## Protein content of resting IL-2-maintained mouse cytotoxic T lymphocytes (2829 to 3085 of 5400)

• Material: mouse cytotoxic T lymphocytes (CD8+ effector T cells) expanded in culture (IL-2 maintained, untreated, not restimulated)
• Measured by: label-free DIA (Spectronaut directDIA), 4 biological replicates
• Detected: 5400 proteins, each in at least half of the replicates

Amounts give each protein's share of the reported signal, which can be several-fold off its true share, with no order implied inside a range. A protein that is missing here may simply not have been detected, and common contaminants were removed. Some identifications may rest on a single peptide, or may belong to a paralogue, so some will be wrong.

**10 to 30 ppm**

| gene name | description |
| --- | --- |
| Abcc1 | Multidrug resistance-associated protein 1 |
| Acap2 | Arf-GAP with coiled-coil, ANK repeat and PH domain-containing protein 2 |
| Acot8 | Acyl-coenzyme A thioesterase 8 |
| Ado | 2-aminoethanethiol dioxygenase |
| Afg2a | ATPase family gene 2 protein homolog A |
| Agap2 | Arf-GAP with GTPase, ANK repeat and PH domain-containing protein 2 |
| Akr1c13 | Aldo-keto reductase family 1 member C13 |
| Amfr | E3 ubiquitin-protein ligase AMFR |
| Anapc5 | Anaphase-promoting complex subunit 5 |
| Ap3s1 | AP-3 complex subunit sigma-1 |
| Apobr | Apolipoprotein B receptor |
| Arfip1 | Arfaptin-1 |
| Arhgap25 | Rho GTPase-activating protein 25 |
| Arih2 | E3 ubiquitin-protein ligase ARIH2 |
| Arl2 | ADP-ribosylation factor-like protein 2 |
| Atl2 | Atlastin-2 |
| Auh | Methylglutaconyl-CoA hydratase, mitochondrial |
| Babam1 | BRISC and BRCA1-A complex member 1 |
| Bcl10 | B-cell lymphoma/leukemia 10 |
| Bpnt1 | 3'(2'),5'-bisphosphate nucleotidase 1 |
| Bud23 | 18S rRNA (guanine-N(7))-methyltransferase |
| Ccdc12 | Coiled-coil domain-containing protein 12 |
| Ccdc50 | Coiled-coil domain-containing protein 50 |
| Ccdc6 | Coiled-coil domain-containing protein 6 |
| Ccnb1 | G2/mitotic-specific cyclin-B1 |
| Ccnh | Cyclin-H |
| Chd1 | Chromodomain-helicase-DNA-binding protein 1 |
| Chd8 | Chromodomain-helicase-DNA-binding protein 8 |
| Chlsn | Cholesin |
| Chmp1b1 | Charged multivesicular body protein 1B1 |
| Chtf18 | Chromosome transmission fidelity protein 18 homolog |
| Cirbp | Cold-inducible RNA-binding protein |
| Clec2d | C-type lectin domain family 2 member D |
| Clpp | ATP-dependent Clp protease proteolytic subunit, mitochondrial |
| Cmc1 | COX assembly mitochondrial protein homolog |
| Cnot8 | CCR4-NOT transcription complex subunit 8 |
| Cog2 | Conserved oligomeric Golgi complex subunit 2 |
| Cog5 | Conserved oligomeric Golgi complex subunit 5 |
| Commd10 | COMM domain-containing protein 10 |
| Commd2 | COMM domain-containing protein 2 |
| Commd3 | COMM domain-containing protein 3 |
| Cox17 | Cytochrome c oxidase copper chaperone |
| Crebbp | Histone lysine acetyltransferase CREBBP |
| Cwc15 | Spliceosome-associated protein CWC15 homolog |
| Dbr1 | Lariat debranching enzyme |
| Dck | Deoxycytidine kinase |
| Dcp1a | mRNA-decapping enzyme 1A |
| Dctn6 | Dynactin subunit 6 |
| Ddx49 | Probable ATP-dependent RNA helicase DDX49 |
| Ddx51 | ATP-dependent RNA helicase DDX51 |
| Dennd2d | DENN domain-containing protein 2D |
| Dhrs4 | Dehydrogenase/reductase SDR family member 4 |
| Dhx8 | ATP-dependent RNA helicase DHX8 |
| Dis3l2 | DIS3-like exonuclease 2 |
| Dnajc1 | DnaJ homolog subfamily C member 1 |
| Dohh | Deoxyhypusine hydroxylase |
| Dph5 | Diphthine methyl ester synthase |
| Ecd | Protein ecdysoneless homolog |
| Efr3a | Protein EFR3 homolog A |
| Eif2ak2 | Interferon-induced, double-stranded RNA-activated protein kinase |
| Epsti1 | Epithelial-stromal interaction protein 1 |
| Erlin2 | Erlin-2 |
| Esf1 | ESF1 homolog |
| Exoc4 | Exocyst complex component 4 |
| Fads2 | Acyl-CoA 6-desaturase |
| Fam177a1 | Protein FAM177A1 |
| Fer1l6 | Fer-1-like 6 (C. elegans) |
| Flot1 | Flotillin-1 |
| Fnbp4 | Formin-binding protein 4 |
| Fndc3a | Fibronectin type-III domain-containing protein 3A |
| Fntb | Protein farnesyltransferase subunit beta |
| Foxp1 | Forkhead box protein P1 |
| Fryl | FRY-like transcription coactivator |
| Gaa | Lysosomal alpha-glucosidase |
| Galnt2 | Polypeptide N-acetylgalactosaminyltransferase 2 |
| Gclm | Glutamate--cysteine ligase regulatory subunit |
| Ggct | Gamma-glutamylcyclotransferase |
| Gipc1 | PDZ domain-containing protein GIPC1 |
| Gpaa1 | GPI-anchor transamidase component GPAA1 |
| Gtf3c1 | General transcription factor 3C polypeptide 1 |
| Gtf3c3 | General transcription factor IIIC, polypeptide 3 |
| H6pd | GDH/6PGL endoplasmic bifunctional protein |
| Haus4 | HAUS augmin-like complex subunit 4 |
| Hdhd5 | Haloacid dehalogenase-like hydrolase domain-containing 5 |
| Hemgn | Hemogen |
| Hgh1 | Protein HGH1 homolog |
| Hgs | Hepatocyte growth factor-regulated tyrosine kinase substrate |
| Hibadh | 3-hydroxyisobutyrate dehydrogenase, mitochondrial |
| Hip1r | Huntingtin-interacting protein 1-related protein |
| Hsd17b7 | 3-keto-steroid reductase/17-beta-hydroxysteroid dehydrogenase 7 |
| Htatip2 | Protein HTATIP2 |
| Hycc1 | Hyccin |
| Iah1 | Isoamyl acetate-hydrolyzing esterase 1 homolog |
| Icos | Inducible T-cell costimulator |
| Ifitm3 | Interferon-induced transmembrane protein 3 |
| Ilvbl | 2-hydroxyacyl-CoA lyase 2 |
| Imp3 | U3 small nucleolar ribonucleoprotein protein IMP3 |
| Ints10 | Integrator complex subunit 10 |
| IntS13 | Integrator complex subunit 13 |
| Ints9 | Integrator complex subunit 9 |
| Irag2 | Inositol 1,4,5-triphosphate receptor associated 2 |
| Isy1 | Pre-mRNA-splicing factor ISY1 homolog |
| Junb | Transcription factor JunB |
| Kat7 | Histone acetyltransferase KAT7 |
| Kdm2a | Lysine-specific demethylase 2A |
| Kri1 | Protein KRI1 homolog |
| Lig3 | DNA ligase 3 |
| Limd1 | LIM domain-containing protein 1 |
| Lime1 | Lck-interacting transmembrane adapter 1 |
| LRWD1 | Leucine-rich repeat and WD repeat-containing protein 1 |
| Manba | Beta-mannosidase |
| Map4k4 | Mitogen-activated protein kinase kinase kinase kinase 4 |
| Mboat7 | Membrane-bound acylglycerophosphatidylinositol O-acyltransferase MBOAT7 |
| Mettl1 | tRNA (guanine-N(7)-)-methyltransferase |
| Mettl16 | RNA N(6)-adenosine-methyltransferase METTL16 |
| Mob4 | MOB-like protein phocein |
| Mpdu1 | Mannose-P-dolichol utilization defect 1 protein |
| Mrpl10 | Large ribosomal subunit protein uL10m |
| Mrpl13 | Large ribosomal subunit protein uL13m |
| Mrpl2 | Large ribosomal subunit protein uL2m |
| Mrpl21 | Large ribosomal subunit protein bL21m |
| Mrpl22 | Large ribosomal subunit protein uL22m |
| Mrpl39 | Large ribosomal subunit protein mL39 |
| Mrpl40 | Large ribosomal subunit protein mL40 |
| Mrpl41 | Large ribosomal subunit protein mL41 |
| Mrpl9 | Large ribosomal subunit protein bL9m |
| Mrps18a | Large ribosomal subunit protein mL66 |
| Mrps7 | Small ribosomal subunit protein uS7m |
| Mtarc2 | Mitochondrial amidoxime reducing component 2 |
| Mtco1 | Cytochrome c oxidase subunit 1 |
| Mtx2 | Metaxin-2 |
| Mvb12a | Multivesicular body subunit 12A |
| Naga | Alpha-N-acetylgalactosaminidase |
| Naxd | ATP-dependent (S)-NAD(P)H-hydrate dehydratase |
| Nceh1 | Neutral cholesterol ester hydrolase 1 |
| Ndrg3 | Protein NDRG3 |
| Ndufa2 | NADH dehydrogenase [ubiquinone] 1 alpha subcomplex subunit 2 |
| Ndufa7 | NADH dehydrogenase [ubiquinone] 1 alpha subcomplex subunit 7 |
| Ndufb6 | NADH dehydrogenase [ubiquinone] 1 beta subcomplex subunit 6 |
| Ndufb7 | NADH dehydrogenase [ubiquinone] 1 beta subcomplex subunit 7 |
| Nhlrc2 | NHL repeat-containing protein 2 |
| Nif3l1 | NIF3-like protein 1 |
| Nmt2 | Glycylpeptide N-tetradecanoyltransferase 2 |
| Nnt | NAD(P) transhydrogenase, mitochondrial |
| Nol9 | Polynucleotide 5'-hydroxyl-kinase NOL9 |
| Nosip | Nitric oxide synthase-interacting protein |
| Nqo2 | Ribosyldihydronicotinamide dehydrogenase [quinone] |
| Nrm | Nurim |
| Ntpcr | Cancer-related nucleoside-triphosphatase homolog |
| Nufip2 | FMR1-interacting protein NUFIP2 |
| Nxt1 | NTF2-related export protein 1 |
| Pacs1 | Phosphofurin acidic cluster sorting protein 1 |
| Paf1 | RNA polymerase II-associated factor 1 homolog |
| Paip1 | Polyadenylate-binding protein-interacting protein 1 |
| Pals2 | Protein PALS2 |
| Parl | Presenilin-associated rhomboid-like protein, mitochondrial |
| Patl1 | Protein PAT1 homolog 1 |
| Pcdhgb4 | Protocadherin gamma B4 |
| Pcf11 | Pre-mRNA cleavage complex 2 protein Pcf11 |
| Pdpk1 | 3-phosphoinositide-dependent protein kinase 1 |
| Pfn3 | Profilin-3 |
| Phax | Phosphorylated adapter RNA export protein |
| Phf10 | PHD finger protein 10 |
| Pigt | GPI-anchor transamidase component PIGT |
| Plbd2 | Putative phospholipase B-like 2 |
| Plod2 | Procollagen-lysine,2-oxoglutarate 5-dioxygenase 2 |
| Plscr1 | Phospholipid scramblase 1 |
| Polb | DNA polymerase beta |
| Polr1b | DNA-directed RNA polymerase I subunit RPA2 |
| Polr2l | DNA-directed RNA polymerases I, II, and III subunit RPABC5 |
| Ppil4 | Peptidyl-prolyl cis-trans isomerase-like 4 |
| Ppp1r9b | Neurabin-2 |
| Ppp2r5a | Serine/threonine-protein phosphatase 2A 56 kDa regulatory subunit alpha isoform |
| Prc1 | Protein regulator of cytokinesis 1 |
| Prkca | Protein kinase C alpha type |
| Prkch | Protein kinase C eta type |
| Prp4k | Serine/threonine-protein kinase PRP4 homolog |
| Prxl2a | Peroxiredoxin-like 2A |
| Ptpn22 | Tyrosine-protein phosphatase non-receptor type 22 |
| Pus10 | tRNA pseudouridine synthase Pus10 |
| Qrich1 | Transcriptional regulator QRICH1 |
| Rabep1 | Rab GTPase-binding effector protein 1 |
| Rabgap1l | Rab GTPase-activating protein 1-like |
| Rabif | Guanine nucleotide exchange factor MSS4 |
| Rabl6 | Rab-like protein 6 |
| Racgap1 | Rac GTPase-activating protein 1 |
| Rasa2 | Ras GTPase-activating protein 2 |
| Rbm19 | Probable RNA-binding protein 19 |
| Rbm34 | RNA-binding protein 34 |
| Rbm4 | RNA-binding protein 4 |
| Rbm42 | RNA-binding protein 42 |
| Rbm6 | RNA-binding motif protein 6 |
| Rbms1 | RNA-binding motif, single-stranded-interacting protein 1 |
| Rcn1 | Reticulocalbin-1 |
| Rcor1 | REST corepressor 1 |
| Rgs14 | Regulator of G-protein signaling 14 |
| Rilpl2 | RILP-like protein 2 |
| Sap130 | Histone deacetylase complex subunit SAP130 |
| Scaf11 | SR-related CTD-associated factor 11 |
| Scaf4 | SR-related and CTD-associated factor 4 |
| Sdad1 | Protein SDA1 homolog |
| Sec11c | Signal peptidase complex catalytic subunit SEC11C |
| Sec16a | Protein transport protein Sec16A |
| Sec24a | Protein transport protein Sec24A |
| Selenoh | Selenoprotein H |
| Selenot | Thioredoxin reductase-like selenoprotein T |
| Sema4a | Semaphorin-4A |
| Sema7a | Semaphorin-7A |
| Sh3glb2 | Endophilin-B2 |
| Sirt2 | NAD-dependent protein deacetylase sirtuin-2 |
| Slc4a7 | Sodium bicarbonate cotransporter 3 |
| Slfn9 | Schlafen family member 9 |
| Smyd5 | Protein-lysine N-trimethyltransferase SMYD5 |
| Snx12 | Sorting nexin-12 |
| Spc24 | Kinetochore protein Spc24 |
| Spc25 | Kinetochore protein Spc25 |
| Srpk2 | SRSF protein kinase 2 |
| Stard4 | StAR-related lipid transfer protein 4 |
| Stx7 | Syntaxin-7 |
| Stxbp5 | Syntaxin-binding protein 5 |
| Suv39h1 | Histone-lysine N-methyltransferase SUV39H1 |
| Syap1 | Synapse-associated protein 1 |
| Tarbp1 | tRNA (guanosine(18)-2'-O)-methyltransferase TARBP1 |
| Tbcc | Tubulin-specific chaperone C |
| Tfdp1 | Transcription factor Dp-1 |
| Thada | tRNA (32-2'-O)-methyltransferase regulator THADA |
| Tigar | Fructose-2,6-bisphosphatase TIGAR |
| Timeless | Protein timeless homolog |
| Tmem209 | Transmembrane protein 209 |
| Tmem97 | Sigma intracellular receptor 2 |
| Tnfrsf18 | Tumor necrosis factor receptor superfamily member 18 |
| Tnfrsf1b | Tumor necrosis factor receptor superfamily member 1B |
| Tprg1l | Tumor protein p63-regulated gene 1-like protein |
| Trappc4 | Trafficking protein particle complex subunit 4 |
| Tspo | Translocator protein |
| Tubgcp2 | Gamma-tubulin complex component 2 |
| Tut4 | Terminal uridylyltransferase 4 |
| Uba5 | Ubiquitin-like modifier-activating enzyme 5 |
| Uba7 | Ubiquitin-like modifier-activating enzyme 7 |
| Ubac2 | Ubiquitin-associated domain-containing protein 2 |
| Ube2s | Ubiquitin-conjugating enzyme E2 S |
| Ube2t | Ubiquitin-conjugating enzyme E2 T |
| Ubr7 | Putative E3 ubiquitin-protein ligase UBR7 |
| Urb2 | URB2 ribosome biogenesis 2 homolog (S. cerevisiae) |
| Usp3 | Ubiquitin carboxyl-terminal hydrolase 3 |
| Vcl | Vinculin |
| Virma | Protein virilizer homolog |
| Vps26c | Vacuolar protein sorting-associated protein 26C |
| Washc5 | WASH complex subunit 5 |
| Wbp2 | WW domain-binding protein 2 |
| Wdr33 | pre-mRNA 3' end processing protein WDR33 |
| Wdr37 | WD repeat-containing protein 37 |
| Wdr6 | tRNA (34-2'-O)-methyltransferase regulator WDR6 |
| Wtap | Pre-mRNA-splicing regulator WTAP |
| Yars2 | Tyrosine--tRNA ligase, mitochondrial |
| Ythdc1 | YTH domain-containing protein 1 |
| Ythdf1 | YTH domain-containing family protein 1 |